## Chlamydomonas reinhardtii Clathrin heavy chain (CHLRE_02g101400v5)

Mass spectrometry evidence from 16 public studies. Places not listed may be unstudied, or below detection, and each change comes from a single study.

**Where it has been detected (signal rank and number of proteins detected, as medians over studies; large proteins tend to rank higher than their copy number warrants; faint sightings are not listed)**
• cultured cells | #320 of 2600 (13 studies, middle half 160 to 510)

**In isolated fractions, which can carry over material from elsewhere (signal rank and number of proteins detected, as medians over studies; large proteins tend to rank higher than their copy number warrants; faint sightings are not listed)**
• cultured cells, membranes | #31 of 1800 (1 study)
• cultured cells, extracellular vesicles | #59 of 1400 (1 study)
• cultured cells, thylakoids | #220 of 2200 (1 study)

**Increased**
• Chlamydomonas reinhardtii CC-4349 cells grown photoautotrophically | very low CO2 (24 h) vs high CO2, in wild type | 1.6x (n=6)